**Tnni1 (Troponin I, slow skeletal muscle), Mus musculus**

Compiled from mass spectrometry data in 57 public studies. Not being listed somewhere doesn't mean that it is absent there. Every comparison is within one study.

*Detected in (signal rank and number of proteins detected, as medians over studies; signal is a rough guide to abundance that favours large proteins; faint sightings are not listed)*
• muscle-tendon junction	rank 12 of 3400 (1 study)
• cardiac outflow tract	rank 35 of 6200 (1 study)
• tendon	rank 31 of 3600 (1 study)
• soleus muscle	rank 36 of 2700 (9 studies, middle half 33 to 52)
• skeletal muscle fibers	rank 70 of 1700 (2 studies, 13 to 130)
• diaphragm	rank 180 of 6100 (1 study)
• flexor digitorum brevis muscle	rank 140 of 1700 (1 study)
• C2C12 myotubes	rank 230 of 3700 (4 studies, 30 to 640)
• skeletal muscle	rank 420 of 3700 (11 studies, middle half 180 to 800)
• gastrocnemius muscle	rank 440 of 3100 (6 studies, 280 to 770)
• embryonic heart ventricle	rank 190 of 500 (1 study)
• tibialis anterior muscle	rank 530 of 3000 (1 study)
• muscle stem cells	rank 890 of 6900 (1 study)
• primary myoblasts	rank 780 of 5000 (2 studies, 540 to 1000)
• muscle	rank 750 of 3500 (2 studies, 410 to 1100)
• triceps brachii muscle	rank 680 of 2000 (1 study)
• brown adipose tissue	rank 1100 of 4300 (5 studies, 800 to 2900)
• quadriceps muscle	rank 1200 of 4000 (3 studies, 490 to 2300)
• back skin	rank 1600 of 3600 (1 study)
• forepaw	rank 1700 of 3500 (1 study)
• tail tendon	rank 1400 of 2300 (1 study)
• pelvis	rank 2900 of 6100 (1 study)
• forearm bone	rank 3300 of 6400 (1 study)
• head	rank 3200 of 5800 (1 study)

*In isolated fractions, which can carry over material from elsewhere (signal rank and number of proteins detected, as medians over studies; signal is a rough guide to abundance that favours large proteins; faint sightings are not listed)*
• C2C12 myotubes, culture medium	rank 250 of 1200 (1 study)
• skeletal muscle, insoluble fraction	rank 350 of 1800 (1 study)
• skeletal muscle, soluble fraction	rank 860 of 3100 (1 study)

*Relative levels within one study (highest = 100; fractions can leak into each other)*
• skeletal muscle 100, muscle-tendon junction 99, tendon 43
• skeletal muscle 100

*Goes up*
• C2C12 mouse myoblast cells; Zbed6 knockout vs wild type: 11-fold
• gastrocnemius muscle of adult male mice; COX10 knockout vs wild type: 5.4-fold (n=3)
• hearts of 26-day-old Bud23 fl/fl mice; Bud23 knockout (Mck-Cre) vs Cre-negative littermate control: 1.7-fold (n=3)
• hearts of mice; AAV wild-type Rbm20 vs PBS, in wild-type mice: 1.5-fold (n=4)
• hearts of mice; Rbm20-R636Q homozygous (DCM) vs wild type, both given PBS: 1.5-fold (n=4)
• primary myoblasts isolated from mouse gastrocnemius muscle and expanded in culture; ERK inhibitor (24 h) vs DMSO: 9.6-fold (n=3)
• laser-microdissected type IIa fibers of soleus and tibialis anterior muscle from mice; homozygous R349P desmin knock-in vs wild type, type IIa fibers: 3.1-fold (n=3)

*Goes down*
• C2C12 mouse myotubes; sorafenib vs DMSO: 2.9-fold (n=3)
• liver of mice; liver-specific Lonp1 knockout vs wild type: 2.6-fold (n=3)

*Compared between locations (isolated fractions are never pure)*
• single skeletal muscle fibres from mice; fast-twitch vs slow-twitch fibres, wild type: 69-fold lower (n=4)
• soleus muscle of mice, dissected into parts; tendon vs central muscle: 2.3-fold lower (n=4)
• soleus muscle of mice, dissected into parts; tendon vs muscle-tendon junction: 2.4-fold lower (n=4)